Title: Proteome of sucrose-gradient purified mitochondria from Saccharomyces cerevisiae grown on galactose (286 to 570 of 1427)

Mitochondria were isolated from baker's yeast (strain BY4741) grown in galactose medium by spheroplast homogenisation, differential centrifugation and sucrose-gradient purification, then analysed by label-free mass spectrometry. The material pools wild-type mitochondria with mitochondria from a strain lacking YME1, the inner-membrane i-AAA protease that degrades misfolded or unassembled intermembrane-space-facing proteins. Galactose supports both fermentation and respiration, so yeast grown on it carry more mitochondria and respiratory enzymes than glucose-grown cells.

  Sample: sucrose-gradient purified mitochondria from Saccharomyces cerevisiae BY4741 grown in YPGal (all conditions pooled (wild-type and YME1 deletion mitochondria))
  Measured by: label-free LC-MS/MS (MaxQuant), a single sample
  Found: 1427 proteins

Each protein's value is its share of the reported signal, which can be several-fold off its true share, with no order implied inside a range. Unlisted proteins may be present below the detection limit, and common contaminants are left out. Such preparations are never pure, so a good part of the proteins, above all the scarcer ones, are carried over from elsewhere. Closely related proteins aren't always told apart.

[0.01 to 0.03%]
ADH1 (Alcohol dehydrogenase 1) [P00330]; AEP2 (ATPase expression protein 2, mitochondrial) [P22136]; AIM10 (Probable proline--tRNA ligase, mitochondrial) [P39965]; AIM25 (Altered inheritance rate of mitochondria protein 25) [P47140]; AIM36 (Altered inheritance of mitochondria protein 36, mitochondrial) [Q03798]; AIM39 (Altered inheritance of mitochondria protein 39, mitochondrial) [Q08223]; AIM46 (Altered inheritance of mitochondria protein 46, mitochondrial) [P38885]; ALA1 (Alanine--tRNA ligase, mitochondrial) [P40825]; ARH1 (Probable NADPH:adrenodoxin oxidoreductase, mitochondrial) [P48360]; ATG44 (Mitofissin) [Q2V2P4]; ATP11 (Protein ATP11, mitochondrial) [P32453]; ATP14 (ATP synthase subunit H, mitochondrial) [Q12349].
ATP18 (ATP synthase subunit J, mitochondrial) [P81450]; ATP6 (ATP synthase subunit a) [P00854]; AYR1 (NADPH-dependent 1-acyldihydroxyacetone phosphate reductase) [P40471]; BNA4 (Kynurenine 3-monooxygenase) [P38169]; CAT5 (5-demethoxyubiquinone hydroxylase, mitochondrial) [P41735]; CBP2 (Cytochrome B pre-mRNA-processing protein 2) [P03874]; CBR1 (NADH-cytochrome b5 reductase 1) [P38626]; CCM1 (Mitochondrial 15S rRNA processing factor CCM1) [P48237]; CDC19 (Pyruvate kinase 1) [P00549]; CEM1 (3-oxoacyl-[acyl-carrier-protein] synthase homolog) [P39525]; COA3 (Cytochrome c oxidase assembly factor 3, mitochondrial) [Q3E7B2]; COQ2 (4-hydroxybenzoate polyprenyltransferase, mitochondrial) [P32378].
COQ4 (Ubiquinone biosynthesis protein COQ4, mitochondrial) [O13525]; COQ8 (Atypical kinase COQ8, mitochondrial) [P27697]; COX11 (Cytochrome c oxidase assembly protein COX11, mitochondrial) [P19516]; COX26 (Cytochrome c oxidase subunit 26, mitochondrial) [Q2V2P9]; COX5B (Cytochrome c oxidase subunit 5B, mitochondrial) [P00425]; CPR1 (Peptidyl-prolyl cis-trans isomerase) [P14832]; CTP1 (Tricarboxylate transport protein) [P38152]; CTR1 (Copper transport protein CTR1) [P49573]; CYC3 (Holocytochrome-c synthase) [P06182]; DIA4 (Serine--tRNA ligase, mitochondrial) [P38705]; ECM31 (3-methyl-2-oxobutanoate hydroxymethyltransferase) [P38122]; EHT1 (Medium-chain fatty acid ethyl ester synthase/esterase 2) [P38295].
ERG11 (Lanosterol 14-alpha demethylase CYP51) [P10614]; ERG9 (Squalene synthase ERG9) [P29704]; FMC1 (ATP synthase assembly factor FMC1, mitochondrial) [P40491]; FMP52 (Protein FMP52, mitochondrial) [P40008]; FUN14 (Protein FUN14) [P18411]; FZO1 (Mitofusin FZO1) [P38297]; GAL10 (Bifunctional protein GAL10) [P04397]; GEP7 (Genetic interactor of prohibitin 7, mitochondrial) [P53171]; GPM1 (Phosphoglycerate mutase 1) [P00950]; GRX5 (Monothiol glutaredoxin-5, mitochondrial) [Q02784]; GSF2 (Glucose-signaling factor 2) [Q04697]; HTA1/HTA2 (Histone H2A.1) [P04911].
HXK1 (Hexokinase-1) [P04806]; HXT6 (High-affinity hexose transporter HXT6) [P39003]; IFM1 (Translation initiation factor IF-2, mitochondrial) [P25038]; IMG2 (Large ribosomal subunit protein mL49) [P25642]; INA17 (Inner membrane assembly complex subunit 17) [Q02888]; ISM1 (Isoleucine--tRNA ligase, mitochondrial) [P48526]; LIP2 (Octanoyltransferase, mitochondrial) [Q06005]; LIP5 (Lipoyl synthase, mitochondrial) [P32875]; LRO1 (Phospholipid:diacylglycerol acyltransferase) [P40345]; MCT1 (Malonyl CoA-acyl carrier protein transacylase, mitochondrial) [Q12283]; MDM32 (Mitochondrial distribution and morphology protein 32) [Q12171]; MEF2 (Ribosome-releasing factor 2, mitochondrial) [P39677].
MGR3 (Mitochondrial inner membrane i-AAA protease supercomplex subunit MGR3) [Q04472]; MIA40 (Mitochondrial intermembrane space import and assembly protein 40) [P36046]; MIC19 (MICOS complex subunit MIC19) [P43594]; MKT1 (Post-transcriptional regulator MKT1) [P40850]; MMT2 (Mitochondrial metal transporter 2) [Q08970]; MPC2 (Mitochondrial pyruvate carrier 2) [P38857]; MPM1 (Mitochondrial peculiar membrane protein 1) [P40364]; MRH1 (Protein MRH1) [Q12117]; MRH4 (ATP-dependent RNA helicase MRH4, mitochondrial) [P53166]; MRP17 (Small ribosomal subunit protein bS6m) [P28778]; MRP2 (Small ribosomal subunit protein uS14m) [P10663]; MRPL1 (Large ribosomal subunit protein uL1m) [Q04599].
MRPL10 (Large ribosomal subunit protein uL15m) [P36520]; MRPL11 (Large ribosomal subunit protein uL10m) [P36521]; MRPL15 (Large ribosomal subunit protein mL57) [P36523]; MRPL16 (Large ribosomal subunit protein uL16m) [P38064]; MRPL19 (Large ribosomal subunit protein uL11m) [P53875]; MRPL20 (Large ribosomal subunit protein mL58) [P22354]; MRPL23 (Large ribosomal subunit protein uL13m) [Q12487]; MRPL25 (Large ribosomal subunit protein mL59) [P23369]; MRPL27 (Large ribosomal subunit protein mL41) [P36526]; MRPL28 (Large ribosomal subunit protein mL40) [P36527]; MRPL31 (Large ribosomal subunit protein mL60) [P14063]; MRPL33 (Large ribosomal subunit protein uL30m) [P20084].
MRPL36 (Large ribosomal subunit protein bL31m) [P36531]; MRPL38 (Large ribosomal subunit protein uL14m) [P35996]; MRPL49 (Large ribosomal subunit protein bL21m) [P40858]; MRPL51 (Large ribosomal subunit protein mL43) [Q06090]; MRPL7 (Large ribosomal subunit protein uL5m) [P36519]; MRPS16 (Small ribosomal subunit protein bS16m) [Q02608]; MRPS18 (Small ribosomal subunit protein uS11m) [P42847]; MRS4 (Mitochondrial RNA-splicing protein MRS4) [P23500]; MRX1 (MIOREX complex component 1) [P40050]; MRX12 (MIOREX complex component 12) [P47084]; MRX9 (MIOREX complex component 9) [Q07349]; MSH1 (DNA mismatch repair protein MSH1, mitochondrial) [P25846].
MSK1 (Lysine--tRNA ligase, mitochondrial) [P32048]; MSM1 (Methionine--tRNA ligase, mitochondrial) [P22438]; MSR1 (Arginine--tRNA ligase, mitochondrial) [P38714]; MSW1 (Tryptophan--tRNA ligase, mitochondrial) [P04803]; MSY1 (Tyrosine--tRNA ligase, mitochondrial) [P48527]; MTF1 (Mitochondrial transcription factor 1) [P14908]; MTF2 (Mitochondrial translation factor 2) [P10849]; MTO1 (Mitochondrial translation optimization protein 1) [P53070]; NAM2 (Leucine--tRNA ligase, mitochondrial) [P11325]; NAT2 (Putative N-terminal acetyltransferase 2) [P37293]; NCP1 (NADPH--cytochrome P450 reductase) [P16603]; NUP157 (Nucleoporin NUP157) [P40064].
OCT1 (Mitochondrial intermediate peptidase) [P35999]; ODC2 (Mitochondrial 2-oxodicarboxylate carrier 2) [Q99297]; OM14 (Mitochondrial outer membrane protein OM14) [P38325]; PAN5 (2-dehydropantoate 2-reductase) [P38787]; PDC1 (Pyruvate decarboxylase isozyme 1) [P06169]; PDH1 (Probable 2-methylcitrate dehydratase) [Q12428]; PDR5 (Pleiotropic ABC efflux transporter of multiple drugs) [P33302]; PET112 (Glutamyl-tRNA(Gln) amidotransferase subunit B, mitochondrial) [P33893]; PET54 (Protein PET54) [P10834]; PIC2 (Mitochondrial phosphate carrier protein 2) [P40035]; PMT1 (Dolichyl-phosphate-mannose--protein mannosyltransferase 1) [P33775]; PMT2 (Dolichyl-phosphate-mannose--protein mannosyltransferase 2) [P31382].
PNT1 (Pentamidine resistance factor, mitochondrial) [P38969]; POR2 (Non-selective voltage-gated ion channel 2) [P40478]; PPA2 (Inorganic pyrophosphatase, mitochondrial) [P28239]; PRD1 (Saccharolysin) [P25375]; RCF1 (Respiratory supercomplex factor 1, mitochondrial) [Q03713]; RHO1 (GTP-binding protein RHO1) [P06780]; RIM2 (Mitochondrial pyrimidine nucleotide transporter RIM2) [P38127]; RLI1 (Translation initiation factor RLI1) [Q03195]; RML2 (Large ribosomal subunit protein uL2m) [P32611]; ROM2 (RHO1 GDP-GTP exchange protein 2) [P51862]; RPL11A/RPL11B (Large ribosomal subunit protein uL5A) [P0C0W9]; RPL15A/RPL15B (Large ribosomal subunit protein eL15A) [P05748].
RPL3 (Large ribosomal subunit protein uL3) [P14126]; RPL7B/RPL7A (Large ribosomal subunit protein uL30B) [Q12213]; RPM2 (Ribonuclease P protein component, mitochondrial) [Q02773]; RPP0 (Large ribosomal subunit protein uL10) [P05317]; RPS0B/RPS0A (Small ribosomal subunit protein uS2B) [P46654]; RPS3 (Small ribosomal subunit protein uS3) [P05750]; RPS31/UBI4 (Ubiquitin-ribosomal protein eS31 fusion protein) [P05759]; RRF1 (Ribosome-recycling factor, mitochondrial) [P38771]; RSM18 (Small ribosomal subunit protein bS18m) [P40033]; RSM22 (Ribosome assembly protein RSM22, mitochondrial) [P36056]; RTN1 (Reticulon-like protein 1) [Q04947]; RVB1 (RuvB-like protein 1) [Q03940].
SAM35 (Sorting assembly machinery 35 kDa subunit) [P14693]; SCO2 (Protein SCO2, mitochondrial) [P38072]; SEC4 (Ras-related protein SEC4) [P07560]; SFH5 (Phosphatidylinositol transfer protein SFH5) [P47008]; SHY1 (Cytochrome oxidase assembly protein SHY1) [P53266]; SLM5 (Asparagine--tRNA ligase, mitochondrial) [P25345]; SLS1 (Sigma-like sequence protein 1, mitochondrial) [P42900]; STE24 (CAAX prenyl protease 1) [P47154]; TCB3 (Tricalbin-3) [Q03640]; TCM62 (Mitochondrial chaperone TCM62) [P38228]; TES1 (Peroxisomal acyl-coenzyme A thioester hydrolase 1) [P41903]; TIM17 (Mitochondrial import inner membrane translocase subunit TIM17) [P39515].
TIM21 (Mitochondrial import inner membrane translocase subunit TIM21) [P53220]; TOM5 (Mitochondrial import receptor subunit TOM5) [P80967]; TRX3 (Thioredoxin-3, mitochondrial) [P25372]; TUM1 (Thiosulfate sulfurtransferase TUM1) [Q08686]; UGO1 (Mitochondrial fusion and transport protein UGO1) [Q03327]; VPH1 (V-type proton ATPase subunit a, vacuolar isoform) [P32563]; VTC1 (Vacuolar transporter chaperone complex subunit 1) [P40046]; VTC4 (Vacuolar transporter chaperone complex subunit 4) [P47075]; YBL059W (Uncharacterized protein YBL059W) [P34224]; YBR181C (RP9); YDL157C (Uncharacterized protein YDL157C, mitochondrial) [Q12082]; YEF3 (Elongation factor 3A) [P16521].
YFR031C-A (RPL2B SGDID:S000001280, Chr IX from 316768-316771,317172-317932, Genome Release 64-3-1, Verified ORF, Ribosomal 60S subunit protein L2B); YGR021W (Probable transcriptional regulatory protein HAH1) [P53212]; YGR266W (Uncharacterized protein YGR266W) [P53326]; YHR203C (RP5); YIM1 (Protein YIM1) [P28625]; YJR085C (TMEM14 protein homolog YJR085C) [P47131]; YML026C; YNL247W (Cysteine--tRNA ligase) [P53852]; YNR040W (Uncharacterized protein YNR040W) [P53736]; YOP1 (Protein YOP1) [Q12402]; YPR010C-A (UPF0495 protein YPR010C-A) [A5Z2X5]; YPR098C (Uncharacterized mitochondrial outer membrane protein YPR098C) [Q06089].
YSC83 (UPF0744 protein YSC83) [P32792].

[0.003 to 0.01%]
ACC1 (Acetyl-CoA carboxylase) [Q00955]; AEP1 (ATPase expression protein 1, mitochondrial) [P32493]; AGC1 (Mitochondrial aspartate-glutamate transporter AGC1) [Q12482]; APE3 (Aminopeptidase Y) [P37302]; ATP25 (ATPase synthesis protein 25, mitochondrial) [Q03153]; BBC1 (Myosin tail region-interacting protein MTI1) [P47068]; BCS1 (Mitochondrial chaperone BCS1) [P32839]; CDC42 (Cell division control protein 42) [P19073]; CIT2 (Citrate synthase, peroxisomal) [P08679]; COQ10 (Coenzyme Q-binding protein COQ10, mitochondrial) [Q08058]; COX14 (Cytochrome c oxidase assembly protein COX14) [P39103]; CPR5 (Peptidyl-prolyl cis-trans isomerase D) [P35176]; CWH41 (Mannosyl-oligosaccharide glucosidase) [P53008]; CYC2 (Cytochrome c mitochondrial import factor CYC2) [P38909]; CYT2 (Holocytochrome-c1 synthase) [Q00873]; EMC1 (ER membrane protein complex subunit 1) [P25574]; ENO2 (Enolase 2) [P00925]; ERG27 (3-keto-steroid reductase ERG27) [Q12452]; FBA1 (Fructose-bisphosphate aldolase) [P14540]; FKS1 (1,3-beta-glucan synthase component FKS1) [P38631]; FMP32 (Protein FMP32, mitochondrial) [P43557]; FMP40 (Protein adenylyltransferase SelO, mitochondrial) [Q08968]; FMT1 (Methionyl-tRNA formyltransferase, mitochondrial) [P32785]; GLK1 (Glucokinase-1) [P17709]; GND1 (6-phosphogluconate dehydrogenase, decarboxylating 1) [P38720]; GPD2 (Glycerol-3-phosphate dehydrogenase [NAD(+)] 2, mitochondrial) [P41911].
GPP1 (Glycerol-1-phosphate phosphohydrolase 1) [P41277]; GRX2 (Glutaredoxin-2) [P17695]; GTT1 (Glutathione S-transferase 1) [P40582]; HFD1 (Fatty aldehyde dehydrogenase HFD1) [Q04458]; HSP104 (Heat shock protein 104) [P31539]; HTS1 (Histidine--tRNA ligase, mitochondrial) [P07263]; HXK2 (Hexokinase-2) [P04807]; HYR1 (Glutathione peroxidase-like peroxiredoxin HYR1) [P40581]; IBA57 (Iron-sulfur cluster assembly factor IBA57, mitochondrial) [P47158]; IST2 (Increased sodium tolerance protein 2) [P38250]; MCP2 (ABC1 family protein MCP2) [Q06567]; MDH3 (Malate dehydrogenase, peroxisomal) [P32419]; MDM10 (Mitochondrial distribution and morphology protein 10) [P18409]; MGR2 (Protein MGR2) [Q02889]; MIP1 (DNA polymerase gamma) [P15801]; MMT1 (Mitochondrial metal transporter 1) [Q03218]; MRP49 (Large ribosomal subunit protein mL61) [P32388]; MRPL32 (Large ribosomal subunit protein bL32m) [P25348]; MRPL50 (Large ribosomal subunit protein bL9m) [P53724]; MRS1 (Mitochondrial RNA-splicing protein MRS1) [P07266]; MSE1 (Glutamate--tRNA ligase, mitochondrial) [P48525]; MSS2 (Protein MSS2, mitochondrial) [P40990]; MTM1 (Mitochondrial carrier protein MTM1) [P53320]; MZM1 (Mitochondrial zinc maintenance protein 1, mitochondrial) [Q03429]; NGL1 (RNA exonuclease NGL1) [Q08213]; OLE1 (Acyl-CoA desaturase 1) [P21147].
OMA1 (Mitochondrial metalloendopeptidase OMA1) [P36163]; OSM1 (Fumarate reductase 2) [P21375]; PET100 (Protein PET100, mitochondrial) [P38958]; PET127 (Putative mitochondrial translation system component PET127) [P32606]; PTH2 (Peptidyl-tRNA hydrolase 2) [P34222]; PUT1 (Proline dehydrogenase, mitochondrial) [P09368]; RDL1 (Thiosulfate:glutathione sulfurtransferase) [Q12305]; RPL14A/RPL14B (Large ribosomal subunit protein eL14A) [P36105]; RPL20B/RPL20A (Large ribosomal subunit protein eL20B) [P0CX24]; RPL25 (Large ribosomal subunit protein uL23) [P04456]; RPL5 (Large ribosomal subunit protein uL18) [P26321]; RPS13 (Small ribosomal subunit protein uS15) [P05756]; RPS22B/RPS22A (Small ribosomal subunit protein uS8B) [Q3E7Y3]; RPS5 (Small ribosomal subunit protein uS7) [P26783]; RPS9B/RPS9A (Small ribosomal subunit protein uS4B) [P05755]; SAM37 (Sorting assembly machinery 37 kDa subunit) [P50110]; SAR1 (Small COPII coat GTPase SAR1) [P20606]; SDH6 (Succinate dehydrogenase assembly factor 1, mitochondrial) [Q3E785]; SEC61 (Protein transport protein SEC61) [P32915]; SEC63 (Protein translocation protein SEC63) [P14906]; SEC8 (Exocyst complex component SEC8) [P32855]; SFC1 (Succinate/fumarate mitochondrial transporter) [P33303]; SHE9 (Sensitive to high expression protein 9, mitochondrial) [Q04172]; SLC1 (1-acyl-sn-glycerol-3-phosphate acyltransferase) [P33333]; SNQ2 (Protein SNQ2) [P32568]; SOD1 (Superoxide dismutase [Cu-Zn]) [P00445].
SPG1 (Stationary phase gene 1 protein) [P50088]; SSH1 (Sec sixty-one protein homolog) [P38353]; SSS1 (Protein transport protein SSS1) [P35179]; TAM41 (Phosphatidate cytidylyltransferase, mitochondrial) [P53230]; TAZ1 (Tafazzin) [Q06510]; TCB1 (Tricalbin-1) [Q12466]; TIM22 (Mitochondrial import inner membrane translocase subunit TIM22) [Q12328]; UBP16 (Ubiquitin carboxyl-terminal hydrolase 16) [Q02863]; UPS1 (Protein UPS1, mitochondrial) [Q05776]; UPS2 (Protein UPS2, mitochondrial) [P35200]; VMA6 (V-type proton ATPase subunit d) [P32366]; VPS13 (Intermembrane lipid transfer protein VPS13) [Q07878]; VTC3 (Vacuolar transporter chaperone 3 complex subunit 3) [Q02725]; WBP1 (Dolichyl-diphosphooligosaccharide--protein glycosyltransferase subunit WBP1) [P33767]; XDJ1 (DnaJ protein homolog XDJ1) [P39102]; YDR025W (RPS11A SGDID:S000002432, Chr IV from 491515-491559,491899-492324, Genome Release 64-3-1, Verified ORF, Protein component of the small (40S) ribosomal subunit); YDR381C-A (Uncharacterized mitochondrial outer membrane protein YDR381C-A) [Q3E6R5]; YET1 (Endoplasmic reticulum transmembrane protein 1) [P35723]; YGL135W (RPL1A SGDID:S000006141, Chr XVI from 135790-136443, Genome Release 64-3-1, Verified ORF, Ribosomal 60S subunit protein L1A); YJU3 (Monoglyceride lipase) [P28321]; YMC2 (Carrier protein YMC2, mitochondrial) [P38087]; YNR021W (UPF0674 endoplasmic reticulum membrane protein YNR021W) [P53723]; YOR131C (Uncharacterized hydrolase YOR131C) [Q12486]; YPL109C (ABC1 family protein YPL109C, mitochondrial) [Q02981]; YPR011C (Uncharacterized mitochondrial carrier YPR011C) [Q12251]; ZEO1 (Protein ZEO1) [Q08245].